== Whole-cell proteome of Apilactobacillus kunkeei strain A0901 in exponential growth [1-244 of 734] ==

Apilactobacillus kunkeei is a fructose-loving lactic acid bacterium that lives in the honey crop of honeybees and is thought to protect its host. Cells of strain A0901 were grown in MRS medium supplemented with fructose and Tween-80 and harvested during exponential growth. They were washed, lysed by sonication in urea buffer and cleared by centrifugation before analysis.

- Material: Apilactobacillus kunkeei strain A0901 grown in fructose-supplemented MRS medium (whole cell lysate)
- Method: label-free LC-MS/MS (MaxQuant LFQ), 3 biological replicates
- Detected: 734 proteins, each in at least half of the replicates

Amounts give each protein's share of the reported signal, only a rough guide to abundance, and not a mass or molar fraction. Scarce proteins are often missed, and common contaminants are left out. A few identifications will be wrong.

Id,Description,Amount (ppm)
A0901_09500,Elongation factor Tu,58000
A0901_01790,Xylulose-5-phosphate phosphoketolase,47000
A0901_04100,Glyceraldehyde-3-phosphate dehydrogenase 1,42000
A0901_11260,Elongation factor G,37000
A0901_15000,putative zinc-type alcohol dehydrogenase-like protein YdjJ,35000
A0901_04130,Enolase 2,34000
A0901_00920,"6-phosphogluconate dehydrogenase, decarboxylating",32000
A0901_03660,50S ribosomal protein L7/L12,26000
A0901_08630,Pyruvate kinase,22000
A0901_08490,DNA-binding protein HU,22000
A0901_14500,NADH peroxidase,14000
A0901_03110,L-lactate dehydrogenase,12000
A0901_11070,30S ribosomal protein S5,11000
A0901_11270,30S ribosomal protein S7,10000
A0901_03630,50S ribosomal protein L11,10000
A0901_05790,30S ribosomal protein S4,10000
A0901_09490,Trigger factor,9800
A0901_11310,DNA-directed RNA polymerase subunit beta,9800
A0901_09210,30S ribosomal protein S2,9700
A0901_04110,Phosphoglycerate kinase,9300
A0901_11240,50S ribosomal protein L3,9300
A0901_03650,50S ribosomal protein L10,9200
A0901_09640,GTP-binding protein TypA/BipA,8900
A0901_09200,Elongation factor Ts,8900
A0901_11300,DNA-directed RNA polymerase subunit beta,8700
A0901_11120,50S ribosomal protein L5,8500
A0901_10910,30S ribosomal protein S9,8400
A0901_08090,Glutamine synthetase,8300
A0901_00630,Diacetyl reductase [(S)-acetoin forming],7300
A0901_11180,30S ribosomal protein S3,6900
A0901_11230,50S ribosomal protein L4,6800
A0901_08040,50S ribosomal protein L21,6500
A0901_13250,NADH oxidase,6500
A0901_03640,50S ribosomal protein L1,6400
A0901_11250,30S ribosomal protein S10,6200
A0901_09010,Chaperone protein DnaK,6000
A0901_02660,"2,3-bisphosphoglycerate-dependentphosphoglycerate mutase",6000
A0901_05590,ATP synthase subunit beta,5900
A0901_03890,60 kDa chaperonin,5800
A0901_05570,ATP synthase subunit alpha,5700
A0901_08020,50S ribosomal protein L27,5700
A0901_05870,Cell shape-determining protein MreB,5600
A0901_00930,Glucose-6-phosphate 1-dehydrogenase,5400
A0901_12650,Cold shock protein 1,5200
A0901_11170,50S ribosomal protein L16,4900
A0901_07670,30S ribosomal protein S16,4900
A0901_11220,50S ribosomal protein L23,4900
A0901_11090,50S ribosomal protein L6,4900
A0901_07200,Manganese-dependent inorganic pyrophosphatase,4600
A0901_10920,50S ribosomal protein L13,4500
A0901_04020,UTP--glucose-1-phosphate uridylyltransferase,4200
A0901_00110,30S ribosomal protein S6,4100
A0901_11210,50S ribosomal protein L2,4100
A0901_11100,30S ribosomal protein S8,4000
A0901_13270,hypothetical protein,3900
A0901_11140,50S ribosomal protein L14,3900
A0901_10970,50S ribosomal protein L17,3900
A0901_11000,30S ribosomal protein S13,3900
A0901_11190,50S ribosomal protein L22,3900
A0901_03030,50S ribosomal protein L31 type B,3800
A0901_12820,3-oxoacyl-[acyl-carrier-protein] synthase 2,3800
A0901_12850,Enoyl-[acyl-carrier-protein] reductase,3800
A0901_02230,hypothetical protein,3700
A0901_11130,50S ribosomal protein L24,3600
A0901_09900,Cell division protein FtsZ,3600
A0901_11160,50S ribosomal protein L29,3600
A0901_08160,Glucokinase,3400
A0901_10980,DNA-directed RNA polymerase subunit alpha,3400
A0901_00680,"Alpha,alpha-trehalose phosphorylase",3400
A0901_11690,GMP synthase [glutamine-hydrolyzing],3300
A0901_05720,D-alanine--D-alanine ligase,3300
A0901_03010,CTP synthase,3200
A0901_08510,30S ribosomal protein S1,3200
A0901_06830,Foldase protein PrsA,3200
A0901_10700,Xylulose kinase,3200
A0901_06790,Arginine--tRNA ligase,3100
A0901_09860,Isoleucine--tRNA ligase,3100
A0901_06710,Asparagine synthetase [glutamine-hydrolyzing] 1,2900
A0901_04290,Glutamine--fructose-6-phosphate aminotransferase [isomerizing],2900
A0901_11630,Alcohol dehydrogenase 1,2800
A0901_11150,30S ribosomal protein S17,2700
A0901_05630,Cell shape-determining protein Mbl,2600
A0901_10990,30S ribosomal protein S11,2600
A0901_11200,30S ribosomal protein S19,2500
A0901_03940,Protein translocase subunit SecA,2400
A0901_07630,50S ribosomal protein L19,2400
A0901_13750,Oligopeptide-binding protein OppA,2400
A0901_09100,Transcription termination/antitermination protein NusA,2400
A0901_04010,Glycerol-3-phosphate dehydrogenase,2300
A0901_08520,Cytidylate kinase,2300
A0901_00130,30S ribosomal protein S18,2200
A0901_03060,ATP-dependent RNA helicase CshA,2200
A0901_06320,Acetate kinase,2100
A0901_03200,ATP-dependent zinc metalloprotease FtsH,2100
A0901_13360,hypothetical protein,2100
A0901_03730,Holliday junction ATP-dependent DNA helicase RuvB,2100
A0901_07000,Threonine--tRNA ligase,1900
A0901_07770,Phosphate acyltransferase,1900
A0901_03690,Ribonucleoside-diphosphate reductase subunit alpha 2,1900
A0901_05850,Valine--tRNA ligase,1900
A0901_12910,3-oxoacyl-[acyl-carrier-protein] reductase FabG,1900
A0901_12930,Acyl carrier protein,1800
A0901_03230,Lysine--tRNA ligase,1800
A0901_14720,Glutamine transport ATP-binding protein GlnQ,1800
A0901_06920,UDP-N-acetylmuramate--L-alanine ligase,1800
A0901_02550,Ribosome-binding ATPase YchF,1700
A0901_07140,Response regulator ArlR,1700
A0901_07450,Cell cycle protein GpsB,1700
A0901_11050,50S ribosomal protein L15,1700
A0901_03540,Glutamate--tRNA ligase,1700
A0901_14710,Membrane-bound lytic murein transglycosylase F,1600
A0901_06100,Alanine--tRNA ligase,1600
A0901_14700,putative ATP-dependent Clp protease ATP-binding subunit,1600
A0901_08870,Aspartate--tRNA ligase,1500
A0901_08260,Phenylalanine--tRNA ligase beta subunit,1500
A0901_09180,Ribosome-recycling factor,1500
A0901_09130,Proline--tRNA ligase,1500
A0901_09070,Translation initiation factor IF-2,1400
A0901_05580,ATP synthase gamma chain,1400
A0901_10810,Aspartyl/glutamyl-tRNA(Asn/Gln) amidotransferase subunit B,1400
A0901_02950,Ribose-phosphate pyrophosphokinase,1400
A0901_04460,Asparagine--tRNA ligase,1400
A0901_06590,Leucine--tRNA ligase,1300
A0901_00610,Glutathione reductase,1300
A0901_02870,Methionine--tRNA ligase,1300
A0901_06170,Thioredoxin,1300
A0901_01160,hypothetical protein,1300
A0901_06240,putative transcriptional regulatory protein YebC,1300
A0901_09910,Cell division protein FtsA,1300
A0901_09710,Ribonuclease J 1,1300
A0901_11030,Adenylate kinase,1300
A0901_02570,Inosine-5-monophosphate dehydrogenase,1200
A0901_02730,Tyrosine--tRNA ligase 1,1200
A0901_11080,50S ribosomal protein L18,1200
A0901_04280,Phosphoglucosamine mutase,1200
A0901_02580,DNA-binding response regulator MtrA,1200
A0901_10570,High-affinity gluconate transporter,1100
A0901_03460,Polyisoprenyl-teichoic acid--peptidoglycan teichoic acid transferase TagU,1100
A0901_04590,CRISPR-associated endonuclease Cas9,1100
A0901_10820,Glutamyl-tRNA(Gln) amidotransferase subunit A,1100
A0901_04030,Thioredoxin reductase,1100
A0901_11060,50S ribosomal protein L30,1100
A0901_10450,Phosphocarrier protein HPr,1100
A0901_08230,Transcription elongation factor GreA,1100
A0901_14770,Aldehyde-alcohol dehydrogenase,1100
A0901_09870,Cell division protein DivIVA,1100
A0901_01430,hypothetical protein,1100
A0901_06560,S-adenosylmethionine synthase,1100
A0901_08240,Uridine kinase,1100
A0901_08700,RNA polymerase sigma factor SigA,1000
A0901_11280,30S ribosomal protein S12,1000
A0901_06220,hypothetical protein,1000
A0901_04730,hypothetical protein,980
A0901_00450,Transcriptional regulatory protein WalR,950
A0901_04190,Phosphate acetyltransferase,930
A0901_00690,Beta-phosphoglucomutase,920
A0901_07030,50S ribosomal protein L20,920
A0901_03390,hypothetical protein,920
A0901_05640,hypothetical protein,910
A0901_15200,hypothetical protein,910
A0901_13030,putative ABC transporter ATP-binding protein YbiT,880
A0901_06900,hypothetical protein,870
A0901_10410,Lipoteichoic acid synthase 1,870
A0901_01920,hypothetical protein,860
A0901_05550,ATP synthase subunit b,850
A0901_09930,UDP-N-acetylglucosamine--N-acetylmuramyl- (pentapeptide) pyrophosphoryl-undecaprenol N-acetylglucosamine transferase,840
A0901_01350,Glucose-6-phosphate isomerase,820
A0901_08500,,810
A0901_09540,30S ribosomal protein S20,800
A0901_12900,Biotin carboxyl carrier protein of acetyl-CoA carboxylase,800
A0901_05560,ATP synthase subunit delta,770
A0901_12960,Phosphoglucomutase,770
A0901_05750,Putative universal stress protein,760
A0901_07010,Translation initiation factor IF-3,760
A0901_05510,Serine hydroxymethyltransferase,760
A0901_09740,L-glyceraldehyde 3-phosphate reductase,760
A0901_09380,Adenine phosphoribosyltransferase,760
A0901_03170,Polyribonucleotide nucleotidyltransferase,750
A0901_03000,DNA-directed RNA polymerase subunit delta,750
A0901_05910,Septum site-determining protein MinD,750
A0901_03020,UDP-N-acetylglucosamine1-carboxyvinyltransferase,740
A0901_08720,Glycine--tRNA ligase beta subunit,730
A0901_14620,putative amino-acid ABC transporter-binding protein,730
A0901_02240,hypothetical protein,720
A0901_12500,"Formate dehydrogenase, mitochondrial",710
A0901_02970,Sugar phosphatase YidA,690
A0901_02640,Cyclopropane-fatty-acyl-phospholipid synthase,690
A0901_11320,Negative regulator of genetic competence ClpC/MecB,690
A0901_00070,DNA gyrase subunit A,680
A0901_08010,Elongation factor P,670
A0901_14310,Dye-decolorizing peroxidase YfeX,670
A0901_03620,Transcription termination/antitermination protein NusG,670
A0901_08880,Histidine--tRNA ligase,660
A0901_15050,hypothetical protein,660
A0901_02220,hypothetical protein,650
A0901_02250,hypothetical protein,640
A0901_00060,DNA gyrase subunit B,640
A0901_11420,Serine--tRNA ligase,640
A0901_13170,Bacitracin transport ATP-binding protein BcrA,640
A0901_13760,Dipeptide-binding protein DppE,620
A0901_01360,Putative fructokinase,620
A0901_08830,Teichoic acid poly(glycerol phosphate) polymerase,610
A0901_06000,Protein RecA,590
A0901_08150,Thiosulfate sulfurtransferase GlpE,590
A0901_09820,5-methylthioadenosine/S-adenosylhomocysteinenucleosidase,570
A0901_08970,hypothetical protein,570
A0901_05620,UDP-N-acetylglucosamine1-carboxyvinyltransferase 1,560
A0901_05830,putative tRNA sulfurtransferase,560
A0901_00120,Single-stranded DNA-binding protein A,550
A0901_03210,33 kDa chaperonin,550
A0901_00020,Beta sliding clamp,540
A0901_07920,Guanylate kinase,540
A0901_11020,Translation initiation factor IF-1,530
A0901_09980,Ribosomal RNA small subunit methyltransferase H,520
A0901_05520,Uracil phosphoribosyltransferase,520
A0901_03190,Hypoxanthine-guanine phosphoribosyltransferase,520
A0901_12150,6-phosphogluconolactonase,510
A0901_14910,Aldo-keto reductase IolS,510
A0901_04080,ATP-dependent Clp protease proteolytic subunit,510
A0901_08670,Peptidase T,510
A0901_08270,Phenylalanine--tRNA ligase alpha subunit,510
A0901_12810,UDP-glucose 4-epimerase,510
A0901_02900,Ribosomal RNA small subunit methyltransferase A,510
A0901_12830,3-hydroxyacyl-[acyl-carrier-protein] dehydratase FabZ,500
A0901_03880,10 kDa chaperonin,500
A0901_02530,Stage 0 sporulation protein J,500
A0901_02930,Pur operon repressor,490
A0901_10020,tRNA (cytidine(34)-2-O)-methyltransferase,490
A0901_07190,HTH-type transcriptional regulator HdfR,480
A0901_09700,hypothetical protein,480
A0901_05970,hypothetical protein,480
A0901_00620,Glutathione amide reductase,470
A0901_05460,Lipid II isoglutaminyl synthase (glutamine-hydrolyzing) subunit MurT,470
A0901_05480,Peptide chain release factor 1,460
A0901_00150,50S ribosomal protein L9,460
A0901_00500,Serine protease Do-like HtrA,460
A0901_10490,Glycerol-3-phosphate cytidylyltransferase,460
A0901_05470,Thymidine kinase,460
A0901_00770,hypothetical protein,450
A0901_06180,hypothetical protein,450
A0901_00510,hypothetical protein,450
A0901_04820,hypothetical protein,440
A0901_05900,Septum site-determining protein MinC,430
A0901_08660,Chaperone protein ClpB,430

Elongation factor Tu leads the list, and many ribosomal proteins, elongation factors and RNA polymerase subunits rank highly, as expected for rapidly dividing cells. Xylulose-5-phosphate phosphoketolase, 6-phosphogluconate dehydrogenase and glucose-6-phosphate dehydrogenase are prominent alongside glycolytic enzymes. This matches the phosphoketolase route of sugar fermentation used by heterofermentative lactobacilli.